MTB, N6-adenosine-methyltransferase non-catalytic subunit MTB in Arabidopsis thaliana

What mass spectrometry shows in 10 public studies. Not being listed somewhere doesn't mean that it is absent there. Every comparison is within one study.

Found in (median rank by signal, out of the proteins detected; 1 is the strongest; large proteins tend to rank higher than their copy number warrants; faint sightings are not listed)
seedling: rank 2800 of 6300 (2 studies, 1300 to 4300)
shoot: rank 2300 of 3700 (1 study)
root: rank 4400 of 7600 (3 studies, 1300 to 4900)
whole plant: rank 6300 of 10000 (1 study)

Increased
roots of 11-day-old Arabidopsis thaliana seedlings; 10 mM KNO3 vs 1 mM KNO3, in Col-0 wild type: 1.8× (n=4)

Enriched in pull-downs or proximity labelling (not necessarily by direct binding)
GFP-Trap pull-downs from crosslinked nuclei of 2-week-old Arabidopsis thaliana seedlings; HAKAI-GFP pull-down vs wild-type control: quantified only in HAKAI-GFP (n=2)
streptavidin pull-downs from biotin-treated 7-day-old Arabidopsis thaliana seedlings; GBPL3-TurboID-3HA pull-down vs wild-type control pull-down: quantified only in GBPL3 bait (n=2)
streptavidin pull-downs from 10-day-old Arabidopsis thaliana seedlings; ACINUS-TurboID vs TurboID-YFP control: 5.2× (n=3)
streptavidin pull-downs from 10-day-old Arabidopsis thaliana seedlings; PININ-TurboID vs TurboID-YFP control: 17× (n=3)
streptavidin pull-downs from 10-day-old Arabidopsis thaliana seedlings; SR45-TurboID vs TurboID-YFP control: 35× (n=3)
streptavidin pull-downs from biotin-treated Arabidopsis thaliana seedlings expressing TurboID fusions; RSB-TurboID pull-down vs YFP-TurboID control: 27× (n=3)